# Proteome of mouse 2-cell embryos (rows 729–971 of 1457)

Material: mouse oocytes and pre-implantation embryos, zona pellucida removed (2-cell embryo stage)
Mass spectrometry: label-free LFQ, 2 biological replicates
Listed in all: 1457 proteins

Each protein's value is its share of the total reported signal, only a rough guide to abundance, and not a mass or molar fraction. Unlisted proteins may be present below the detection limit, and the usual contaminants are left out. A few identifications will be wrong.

{"gene": "Camk2g", "protein_name": "Calcium/calmodulin-dependent protein kinase type II subunit gamma", "share (ppm)": 64}
{"gene": "Atp6v1h", "protein_name": "V-type proton ATPase subunit H", "share (ppm)": 64}
{"gene": "Nln", "protein_name": "Neurolysin, mitochondrial", "share (ppm)": 64}
{"gene": "Lypla1", "protein_name": "Acyl-protein thioesterase 1", "share (ppm)": 63}
{"gene": "Rab8a", "protein_name": "Ras-related protein Rab-8A", "share (ppm)": 63}
{"gene": "Ndufs3", "protein_name": "NADH dehydrogenase [ubiquinone] iron-sulfur protein 3, mitochondrial", "share (ppm)": 63}
{"gene": "Mad2l1", "protein_name": "Mitotic spindle assembly checkpoint protein MAD2A", "share (ppm)": 63}
{"gene": "Uqcrfs1", "protein_name": "Cytochrome b-c1 complex subunit Rieske, mitochondrial", "share (ppm)": 63}
{"gene": "Clybl", "protein_name": "Citramalyl-CoA lyase, mitochondrial", "share (ppm)": 62}
{"gene": "Pcbp2", "protein_name": "Poly(rC)-binding protein 2", "share (ppm)": 62}
{"gene": "Rragc/Rragd", "protein_name": "Ras-related GTP-binding protein C", "share (ppm)": 62}
{"gene": "Aip", "protein_name": "AH receptor-interacting protein", "share (ppm)": 61}
{"gene": "Ski", "protein_name": "Ski oncogene", "share (ppm)": 61}
{"gene": "Dcp1a", "protein_name": "mRNA-decapping enzyme 1A", "share (ppm)": 61}
{"gene": "Cab39l", "protein_name": "Calcium-binding protein 39-like", "share (ppm)": 61}
{"gene": "Psma2", "protein_name": "Proteasome subunit alpha type-2", "share (ppm)": 61}
{"gene": "Sdhb", "protein_name": "Succinate dehydrogenase [ubiquinone] iron-sulfur subunit, mitochondrial", "share (ppm)": 60}
{"gene": "Slc25a35", "protein_name": "Solute carrier family 25 member 35", "share (ppm)": 60}
{"gene": "Srsf3", "protein_name": "Serine/arginine-rich splicing factor 3", "share (ppm)": 60}
{"gene": "Pik3r1", "protein_name": "Phosphatidylinositol 3-kinase regulatory subunit alpha", "share (ppm)": 59}
{"gene": "Nars1", "protein_name": "Asparagine--tRNA ligase, cytoplasmic", "share (ppm)": 58}
{"gene": "Ncstn", "protein_name": "Nicastrin", "share (ppm)": 58}
{"gene": "Ssrp1", "protein_name": "FACT complex subunit SSRP1", "share (ppm)": 58}
{"gene": "Esyt1", "protein_name": "Extended synaptotagmin-1", "share (ppm)": 58}
{"gene": "Myo6", "protein_name": "Unconventional myosin-VI", "share (ppm)": 58}
{"gene": "Kdm2b", "protein_name": "Lysine-specific demethylase 2B", "share (ppm)": 57}
{"gene": "Copg2", "protein_name": "Coatomer subunit gamma-2", "share (ppm)": 57}
{"gene": "Sec13", "protein_name": "Protein SEC13 homolog", "share (ppm)": 57}
{"gene": "Tubb2b", "protein_name": "Tubulin beta-2B chain", "share (ppm)": 57}
{"gene": "Kif23", "protein_name": "Kinesin-like protein KIF23", "share (ppm)": 57}
{"gene": "Uba2", "protein_name": "SUMO-activating enzyme subunit 2", "share (ppm)": 56}
{"gene": "Stmn1", "protein_name": "Stathmin", "share (ppm)": 56}
{"gene": "Pgp", "protein_name": "Glycerol-3-phosphate phosphatase", "share (ppm)": 56}
{"gene": "Pfdn5", "protein_name": "Prefoldin subunit 5", "share (ppm)": 56}
{"gene": "Prxl2a", "protein_name": "Peroxiredoxin-like 2A", "share (ppm)": 56}
{"gene": "Ndufb5", "protein_name": "NADH dehydrogenase [ubiquinone] 1 beta subcomplex subunit 5, mitochondrial", "share (ppm)": 56}
{"gene": "Rraga", "protein_name": "Ras-related GTP-binding protein A", "share (ppm)": 56}
{"gene": "Esd", "protein_name": "S-formylglutathione hydrolase", "share (ppm)": 55}
{"gene": "Rpl31", "protein_name": "Large ribosomal subunit protein eL31", "share (ppm)": 55}
{"gene": "Pgrmc2", "protein_name": "Membrane-associated progesterone receptor component 2", "share (ppm)": 55}
{"gene": "Aimp1", "protein_name": "Aminoacyl tRNA synthase complex-interacting multifunctional protein 1", "share (ppm)": 55}
{"gene": "Gspt1", "protein_name": "Eukaryotic peptide chain release factor GTP-binding subunit ERF3A", "share (ppm)": 55}
{"gene": "Acot7", "protein_name": "Cytosolic acyl coenzyme A thioester hydrolase", "share (ppm)": 54}
{"gene": "Nrdc", "protein_name": "Nardilysin", "share (ppm)": 54}
{"gene": "Tcea1", "protein_name": "Transcription elongation factor A protein 1", "share (ppm)": 54}
{"gene": "Rmdn3", "protein_name": "Regulator of microtubule dynamics protein 3", "share (ppm)": 54}
{"gene": "Accsl", "protein_name": "Probable inactive 1-aminocyclopropane-1-carboxylate synthase-like protein 2", "share (ppm)": 54}
{"gene": "Oat", "protein_name": "Ornithine aminotransferase, mitochondrial", "share (ppm)": 54}
{"gene": "Mthfd1l", "protein_name": "Monofunctional C1-tetrahydrofolate synthase, mitochondrial", "share (ppm)": 53}
{"gene": "Nucb1", "protein_name": "Nucleobindin-1", "share (ppm)": 53}
{"gene": "Pisd", "protein_name": "Phosphatidylserine decarboxylase proenzyme, mitochondrial", "share (ppm)": 53}
{"gene": "Aars1", "protein_name": "Alanine--tRNA ligase, cytoplasmic", "share (ppm)": 53}
{"gene": "Adpgk", "protein_name": "ADP-dependent glucokinase", "share (ppm)": 53}
{"gene": "Ap1m2", "protein_name": "AP-1 complex subunit mu-2", "share (ppm)": 53}
{"gene": "Rps7", "protein_name": "Small ribosomal subunit protein eS7", "share (ppm)": 53}
{"gene": "Osbpl8", "protein_name": "Oxysterol-binding protein-related protein 8", "share (ppm)": 53}
{"gene": "Actr1a/Actr1b", "protein_name": "Alpha-centractin", "share (ppm)": 52}
{"gene": "Ddi2", "protein_name": "Protein DDI1 homolog 2", "share (ppm)": 52}
{"gene": "Septin2", "protein_name": "Septin-2", "share (ppm)": 52}
{"gene": "Atad1", "protein_name": "Outer mitochondrial transmembrane helix translocase", "share (ppm)": 52}
{"gene": "Atic", "protein_name": "Bifunctional purine biosynthesis protein ATIC", "share (ppm)": 51}
{"gene": "Letm1", "protein_name": "Mitochondrial proton/calcium exchanger protein", "share (ppm)": 51}
{"gene": "Lyrm4", "protein_name": "LYR motif-containing protein 4", "share (ppm)": 51}
{"gene": "Nedd8", "protein_name": "Ubiquitin-like protein NEDD8", "share (ppm)": 51}
{"gene": "Pigs", "protein_name": "GPI-anchor transamidase component PIGS", "share (ppm)": 51}
{"gene": "Cox6c", "protein_name": "Cytochrome c oxidase subunit 6C", "share (ppm)": 51}
{"gene": "Txndc17", "protein_name": "Thioredoxin domain-containing protein 17", "share (ppm)": 51}
{"gene": "Eif5", "protein_name": "Eukaryotic translation initiation factor 5", "share (ppm)": 51}
{"gene": "Gsr", "protein_name": "Glutathione reductase, mitochondrial", "share (ppm)": 50}
{"gene": "Lsm7", "protein_name": "U6 snRNA-associated Sm-like protein LSm7", "share (ppm)": 50}
{"gene": "Crk", "protein_name": "Adapter molecule crk", "share (ppm)": 50}
{"gene": "Cdc37", "protein_name": "Hsp90 co-chaperone Cdc37", "share (ppm)": 50}
{"gene": "Anp32a", "protein_name": "Acidic leucine-rich nuclear phosphoprotein 32 family member A", "share (ppm)": 50}
{"gene": "Nfs1", "protein_name": "Cysteine desulfurase", "share (ppm)": 50}
{"gene": "Ppid", "protein_name": "Peptidyl-prolyl cis-trans isomerase D", "share (ppm)": 49}
{"gene": "Atl2", "protein_name": "Atlastin-2", "share (ppm)": 49}
{"gene": "Tusc3", "protein_name": "Dolichyl-diphosphooligosaccharide--protein glycosyltransferase subunit TUSC3", "share (ppm)": 49}
{"gene": "Mtx2", "protein_name": "Metaxin-2", "share (ppm)": 49}
{"gene": "Zw10", "protein_name": "Centromere/kinetochore protein zw10 homolog", "share (ppm)": 49}
{"gene": "Clpb", "protein_name": "Mitochondrial disaggregase", "share (ppm)": 49}
{"gene": "Nt5c2", "protein_name": "Cytosolic purine 5'-nucleotidase", "share (ppm)": 49}
{"gene": "G3bp2", "protein_name": "Ras GTPase-activating protein-binding protein 2", "share (ppm)": 48}
{"gene": "Ehd4", "protein_name": "EH domain-containing protein 4", "share (ppm)": 48}
{"gene": "Dnajb11", "protein_name": "DnaJ homolog subfamily B member 11", "share (ppm)": 48}
{"gene": "Rpl38", "protein_name": "Large ribosomal subunit protein eL38", "share (ppm)": 48}
{"gene": "Usp14", "protein_name": "Ubiquitin carboxyl-terminal hydrolase 14", "share (ppm)": 47}
{"gene": "Dhfr", "protein_name": "Dihydrofolate reductase", "share (ppm)": 47}
{"gene": "Gsta1/Gsta2", "protein_name": "Glutathione S-transferase A1", "share (ppm)": 47}
{"gene": "Psmb2", "protein_name": "Proteasome subunit beta type-2", "share (ppm)": 47}
{"gene": "Crabp2", "protein_name": "Cellular retinoic acid-binding protein 2", "share (ppm)": 47}
{"gene": "Rmdn1", "protein_name": "Regulator of microtubule dynamics protein 1", "share (ppm)": 47}
{"gene": "Atp5f1d", "protein_name": "ATP synthase F(1) complex subunit delta, mitochondrial", "share (ppm)": 47}
{"gene": "Hnrnpf", "protein_name": "Heterogeneous nuclear ribonucleoprotein F", "share (ppm)": 47}
{"gene": "Rab4b", "protein_name": "Ras-related protein Rab-4B", "share (ppm)": 47}
{"gene": "Prkcsh", "protein_name": "Glucosidase 2 subunit beta", "share (ppm)": 47}
{"gene": "Arl6ip1", "protein_name": "ADP-ribosylation factor-like protein 6-interacting protein 1", "share (ppm)": 46}
{"gene": "Map2k1", "protein_name": "Dual specificity mitogen-activated protein kinase kinase 1", "share (ppm)": 46}
{"gene": "Rps10", "protein_name": "Small ribosomal subunit protein eS10", "share (ppm)": 46}
{"gene": "Vcl", "protein_name": "Vinculin", "share (ppm)": 46}
{"gene": "Trappc3", "protein_name": "Trafficking protein particle complex subunit 3", "share (ppm)": 46}
{"gene": "Nlrp9c", "protein_name": "NACHT, LRR and PYD domains-containing protein 9C", "share (ppm)": 46}
{"gene": "Ipo7", "protein_name": "Importin-7", "share (ppm)": 45}
{"gene": "Eif2b1", "protein_name": "Translation initiation factor eIF2B subunit alpha", "share (ppm)": 45}
{"gene": "Ctnna1", "protein_name": "Catenin alpha-1", "share (ppm)": 45}
{"gene": "Relch", "protein_name": "RAB11-binding protein RELCH", "share (ppm)": 45}
{"gene": "Kntc1", "protein_name": "Kinetochore-associated protein 1", "share (ppm)": 45}
{"gene": "Rpl18a", "protein_name": "Large ribosomal subunit protein eL20", "share (ppm)": 45}
{"gene": "Ap1m1", "protein_name": "AP-1 complex subunit mu-1", "share (ppm)": 44}
{"gene": "Atox1", "protein_name": "Copper transport protein ATOX1", "share (ppm)": 44}
{"gene": "Lhpp", "protein_name": "Phospholysine phosphohistidine inorganic pyrophosphate phosphatase", "share (ppm)": 44}
{"gene": "Ivd", "protein_name": "Isovaleryl-CoA dehydrogenase, mitochondrial", "share (ppm)": 44}
{"gene": "Slc30a3", "protein_name": "Probable proton-coupled zinc antiporter SLC30A3", "share (ppm)": 44}
{"gene": "Eif3j1/Eif3j2", "protein_name": "Eukaryotic translation initiation factor 3 subunit J-A", "share (ppm)": 44}
{"gene": "Psmd7", "protein_name": "26S proteasome non-ATPase regulatory subunit 7", "share (ppm)": 44}
{"gene": "Cit", "protein_name": "Citron Rho-interacting kinase", "share (ppm)": 44}
{"gene": "Ptbp2", "protein_name": "Polypyrimidine tract-binding protein 2", "share (ppm)": 44}
{"gene": "Trap1", "protein_name": "Heat shock protein 75 kDa, mitochondrial", "share (ppm)": 44}
{"gene": "Rpl26", "protein_name": "Large ribosomal subunit protein uL24", "share (ppm)": 44}
{"gene": "Ptpn11", "protein_name": "Tyrosine-protein phosphatase non-receptor type 11", "share (ppm)": 43}
{"gene": "Glud1", "protein_name": "Glutamate dehydrogenase 1, mitochondrial", "share (ppm)": 43}
{"gene": "Gnai2", "protein_name": "Guanine nucleotide-binding protein G(i) subunit alpha-2", "share (ppm)": 43}
{"gene": "Ciao1", "protein_name": "Probable cytosolic iron-sulfur protein assembly protein CIAO1", "share (ppm)": 43}
{"gene": "Eif4g1", "protein_name": "Eukaryotic translation initiation factor 4 gamma 1", "share (ppm)": 43}
{"gene": "Cnot1", "protein_name": "CCR4-NOT transcription complex subunit 1", "share (ppm)": 43}
{"gene": "Ybx2", "protein_name": "Y-box-binding protein 2", "share (ppm)": 43}
{"gene": "Paics", "protein_name": "Bifunctional phosphoribosylaminoimidazole carboxylase/phosphoribosylaminoimidazole succinocarboxamide synthetase", "share (ppm)": 43}
{"gene": "Gclm", "protein_name": "Glutamate--cysteine ligase regulatory subunit", "share (ppm)": 43}
{"gene": "Napa", "protein_name": "Alpha-soluble NSF attachment protein", "share (ppm)": 43}
{"gene": "Pdlim1", "protein_name": "PDZ and LIM domain protein 1", "share (ppm)": 42}
{"gene": "Ubl4a", "protein_name": "Ubiquitin-like protein 4A", "share (ppm)": 42}
{"gene": "Rala", "protein_name": "Ras-related protein Ral-A", "share (ppm)": 42}
{"gene": "Ubfd1", "protein_name": "Ubiquitin domain-containing protein UBFD1", "share (ppm)": 42}
{"gene": "Fmnl3", "protein_name": "Formin-like protein 3", "share (ppm)": 41}
{"gene": "Pex14", "protein_name": "Peroxisomal membrane protein PEX14", "share (ppm)": 41}
{"gene": "Dync1li1", "protein_name": "Cytoplasmic dynein 1 light intermediate chain 1", "share (ppm)": 41}
{"gene": "Rap1gds1", "protein_name": "Rap1 GTPase-GDP dissociation stimulator 1", "share (ppm)": 41}
{"gene": "Pik3cd", "protein_name": "Phosphatidylinositol 4,5-bisphosphate 3-kinase catalytic subunit delta isoform", "share (ppm)": 41}
{"gene": "Ctps2", "protein_name": "CTP synthase 2", "share (ppm)": 41}
{"gene": "Naa16", "protein_name": "N-alpha-acetyltransferase 16, NatA auxiliary subunit", "share (ppm)": 41}
{"gene": "Faah", "protein_name": "Fatty-acid amide hydrolase 1", "share (ppm)": 41}
{"gene": "Iah1", "protein_name": "Isoamyl acetate-hydrolyzing esterase 1 homolog", "share (ppm)": 41}
{"gene": "Fsd1", "protein_name": "Fibronectin type III and SPRY domain-containing protein 1", "share (ppm)": 41}
{"gene": "Dcaf8", "protein_name": "DDB1- and CUL4-associated factor 8", "share (ppm)": 41}
{"gene": "Hscb", "protein_name": "Iron-sulfur cluster co-chaperone protein HscB", "share (ppm)": 41}
{"gene": "Rpl14", "protein_name": "Large ribosomal subunit protein eL14", "share (ppm)": 40}
{"gene": "Gnb4", "protein_name": "Guanine nucleotide-binding protein subunit beta-4", "share (ppm)": 40}
{"gene": "Strap", "protein_name": "Serine-threonine kinase receptor-associated protein", "share (ppm)": 40}
{"gene": "Cnpy4", "protein_name": "Protein canopy homolog 4", "share (ppm)": 40}
{"gene": "Armc1", "protein_name": "Armadillo repeat-containing protein 1", "share (ppm)": 40}
{"gene": "Gnb1", "protein_name": "Guanine nucleotide-binding protein G(I)/G(S)/G(T) subunit beta-1", "share (ppm)": 40}
{"gene": "Plin3", "protein_name": "Perilipin-3", "share (ppm)": 40}
{"gene": "Dnaaf5", "protein_name": "Dynein axonemal assembly factor 5", "share (ppm)": 40}
{"gene": "Psme3", "protein_name": "Proteasome activator complex subunit 3", "share (ppm)": 39}
{"gene": "Tardbp", "protein_name": "TAR DNA-binding protein 43", "share (ppm)": 39}
{"gene": "Ruvbl2", "protein_name": "RuvB-like 2", "share (ppm)": 39}
{"gene": "Mcm3", "protein_name": "DNA replication licensing factor MCM3", "share (ppm)": 39}
{"gene": "Fpgs", "protein_name": "Folylpolyglutamate synthase, mitochondrial", "share (ppm)": 39}
{"gene": "Ptgr1", "protein_name": "Prostaglandin reductase 1", "share (ppm)": 39}
{"gene": "Ifit1", "protein_name": "Antiviral innate immune response effector IFIT1", "share (ppm)": 39}
{"gene": "Synj1", "protein_name": "Synaptojanin-1", "share (ppm)": 39}
{"gene": "Hmox2", "protein_name": "Heme oxygenase 2", "share (ppm)": 39}
{"gene": "Fbp2", "protein_name": "Fructose-1,6-bisphosphatase isozyme 2", "share (ppm)": 39}
{"gene": "Rrm2", "protein_name": "Ribonucleoside-diphosphate reductase subunit M2", "share (ppm)": 38}
{"gene": "Sbds", "protein_name": "Ribosome maturation protein SBDS", "share (ppm)": 38}
{"gene": "Glo1", "protein_name": "Lactoylglutathione lyase", "share (ppm)": 38}
{"gene": "Hectd1", "protein_name": "E3 ubiquitin-protein ligase HECTD1", "share (ppm)": 38}
{"gene": "C1qbp", "protein_name": "Complement component 1 Q subcomponent-binding protein, mitochondrial", "share (ppm)": 38}
{"gene": "Septin7", "protein_name": "Septin-7", "share (ppm)": 38}
{"gene": "Sec11a", "protein_name": "Signal peptidase complex catalytic subunit SEC11A", "share (ppm)": 37}
{"gene": "Ist1", "protein_name": "IST1 homolog", "share (ppm)": 37}
{"gene": "Lpcat1", "protein_name": "Lysophosphatidylcholine acyltransferase 1", "share (ppm)": 37}
{"gene": "Slc44a2", "protein_name": "Choline transporter-like protein 2", "share (ppm)": 37}
{"gene": "Pam16", "protein_name": "Mitochondrial import inner membrane translocase subunit TIM16", "share (ppm)": 37}
{"gene": "Pccb", "protein_name": "Propionyl-CoA carboxylase beta chain, mitochondrial", "share (ppm)": 37}
{"gene": "Wars1", "protein_name": "Tryptophan--tRNA ligase, cytoplasmic", "share (ppm)": 37}
{"gene": "Micu1", "protein_name": "Calcium uptake protein 1, mitochondrial", "share (ppm)": 37}
{"gene": "Uqcc2", "protein_name": "Ubiquinol-cytochrome c reductase complex assembly factor 2", "share (ppm)": 36}
{"gene": "Lpin2", "protein_name": "Phosphatidate phosphatase LPIN2", "share (ppm)": 36}
{"gene": "Snx9", "protein_name": "Sorting nexin-9", "share (ppm)": 36}
{"gene": "Lars1", "protein_name": "Leucine--tRNA ligase, cytoplasmic", "share (ppm)": 36}
{"gene": "Hnrnpu", "protein_name": "Heterogeneous nuclear ribonucleoprotein U", "share (ppm)": 36}
{"gene": "Hdlbp", "protein_name": "Vigilin", "share (ppm)": 36}
{"gene": "Rps28", "protein_name": "Small ribosomal subunit protein eS28", "share (ppm)": 36}
{"gene": "Kpna6", "protein_name": "Importin subunit alpha-7", "share (ppm)": 36}
{"gene": "Gltp", "protein_name": "Glycolipid transfer protein", "share (ppm)": 36}
{"gene": "Entpd6", "protein_name": "Ectonucleoside triphosphate diphosphohydrolase 6", "share (ppm)": 36}
{"gene": "Ndufv2", "protein_name": "NADH dehydrogenase [ubiquinone] flavoprotein 2, mitochondrial", "share (ppm)": 35}
{"gene": "Ap2b1", "protein_name": "AP-2 complex subunit beta", "share (ppm)": 35}
{"gene": "Lrrc57", "protein_name": "Leucine-rich repeat-containing protein 57", "share (ppm)": 35}
{"gene": "Bola2", "protein_name": "BolA-like protein 2", "share (ppm)": 35}
{"gene": "Eif4g2", "protein_name": "Eukaryotic translation initiation factor 4 gamma 2", "share (ppm)": 35}
{"gene": "Hnrnpab", "protein_name": "Heterogeneous nuclear ribonucleoprotein A/B", "share (ppm)": 35}
{"gene": "Pcbd1", "protein_name": "Pterin-4-alpha-carbinolamine dehydratase", "share (ppm)": 34}
{"gene": "Parl", "protein_name": "Presenilin-associated rhomboid-like protein, mitochondrial", "share (ppm)": 34}
{"gene": "Por", "protein_name": "NADPH--cytochrome P450 reductase", "share (ppm)": 34}
{"gene": "Lamtor2", "protein_name": "Ragulator complex protein LAMTOR2", "share (ppm)": 34}
{"gene": "Hnrnpd", "protein_name": "Heterogeneous nuclear ribonucleoprotein D0", "share (ppm)": 34}
{"gene": "Rab5a", "protein_name": "Ras-related protein Rab-5A", "share (ppm)": 34}
{"gene": "Pcca", "protein_name": "Propionyl-CoA carboxylase alpha chain, mitochondrial", "share (ppm)": 34}
{"gene": "Eif3c", "protein_name": "Eukaryotic translation initiation factor 3 subunit C", "share (ppm)": 34}
{"gene": "Stbd1", "protein_name": "Starch-binding domain-containing protein 1", "share (ppm)": 34}
{"gene": "Lypla2", "protein_name": "Acyl-protein thioesterase 2", "share (ppm)": 34}
{"gene": "Ano10", "protein_name": "Anoctamin-10", "share (ppm)": 34}
{"gene": "Cnot7", "protein_name": "CCR4-NOT transcription complex subunit 7", "share (ppm)": 33}
{"gene": "Ndufa12", "protein_name": "NADH dehydrogenase [ubiquinone] 1 alpha subcomplex subunit 12", "share (ppm)": 33}
{"gene": "Psmd12", "protein_name": "26S proteasome non-ATPase regulatory subunit 12", "share (ppm)": 32}
{"gene": "Ssr4", "protein_name": "Translocon-associated protein subunit delta", "share (ppm)": 32}
{"gene": "Ola1", "protein_name": "Obg-like ATPase 1", "share (ppm)": 32}
{"gene": "Rfk", "protein_name": "Riboflavin kinase", "share (ppm)": 32}
{"gene": "Hspa2", "protein_name": "Heat shock-related 70 kDa protein 2", "share (ppm)": 32}
{"gene": "Ndufs1", "protein_name": "NADH-ubiquinone oxidoreductase 75 kDa subunit, mitochondrial", "share (ppm)": 32}
{"gene": "Rabggta", "protein_name": "Geranylgeranyl transferase type-2 subunit alpha", "share (ppm)": 32}
{"gene": "Osbp", "protein_name": "Oxysterol-binding protein 1", "share (ppm)": 32}
{"gene": "Dnajc3", "protein_name": "DnaJ homolog subfamily C member 3", "share (ppm)": 31}
{"gene": "Ccdc69", "protein_name": "Coiled-coil domain-containing protein 69", "share (ppm)": 31}
{"gene": "Pdpk1", "protein_name": "3-phosphoinositide-dependent protein kinase 1", "share (ppm)": 31}
{"gene": "Rpl5", "protein_name": "Large ribosomal subunit protein uL18", "share (ppm)": 31}
{"gene": "Arhgap1", "protein_name": "Rho GTPase-activating protein 1", "share (ppm)": 31}
{"gene": "Eif3i", "protein_name": "Eukaryotic translation initiation factor 3 subunit I", "share (ppm)": 31}
{"gene": "Q91V76", "protein_name": "Ester hydrolase C11orf54 homolog", "share (ppm)": 31}
{"gene": "Acadsb", "protein_name": "Short/branched chain specific acyl-CoA dehydrogenase, mitochondrial", "share (ppm)": 31}
{"gene": "Ctbp2", "protein_name": "C-terminal-binding protein 2", "share (ppm)": 31}
{"gene": "Iars2", "protein_name": "Isoleucine--tRNA ligase, mitochondrial", "share (ppm)": 31}
{"gene": "Emc8", "protein_name": "ER membrane protein complex subunit 8", "share (ppm)": 31}
{"gene": "Hspa1a/Hspa1b", "protein_name": "Heat shock 70 kDa protein 1A", "share (ppm)": 31}
{"gene": "Eif4a3", "protein_name": "Eukaryotic initiation factor 4A-III", "share (ppm)": 31}
{"gene": "Nans", "protein_name": "N-acetylneuraminate-9-phosphate synthase", "share (ppm)": 31}
{"gene": "Pik3r4", "protein_name": "Phosphoinositide 3-kinase regulatory subunit 4", "share (ppm)": 31}
{"gene": "Acly", "protein_name": "ATP-citrate synthase", "share (ppm)": 31}
{"gene": "Mpst", "protein_name": "3-mercaptopyruvate sulfurtransferase", "share (ppm)": 30}
{"gene": "Rab5b", "protein_name": "Ras-related protein Rab-5B", "share (ppm)": 30}
{"gene": "Coasy", "protein_name": "Bifunctional coenzyme A synthase", "share (ppm)": 30}
{"gene": "Ddx5", "protein_name": "Probable ATP-dependent RNA helicase DDX5", "share (ppm)": 30}
{"gene": "Adsl", "protein_name": "Adenylosuccinate lyase", "share (ppm)": 30}
{"gene": "Pigk", "protein_name": "GPI-anchor transamidase", "share (ppm)": 30}
{"gene": "Lsm4", "protein_name": "U6 snRNA-associated Sm-like protein LSm4", "share (ppm)": 30}
{"gene": "Ndufb4", "protein_name": "NADH dehydrogenase [ubiquinone] 1 beta subcomplex subunit 4", "share (ppm)": 30}
{"gene": "Csnk2b", "protein_name": "Casein kinase II subunit beta", "share (ppm)": 30}
{"gene": "Bub3", "protein_name": "Mitotic checkpoint protein BUB3", "share (ppm)": 29}
{"gene": "Capn1", "protein_name": "Calpain-1 catalytic subunit", "share (ppm)": 29}
{"gene": "Srprb", "protein_name": "Signal recognition particle receptor subunit beta", "share (ppm)": 29}
{"gene": "Pbdc1", "protein_name": "Protein PBDC1", "share (ppm)": 29}
{"gene": "Zp1", "protein_name": "Zona pellucida sperm-binding protein 1", "share (ppm)": 29}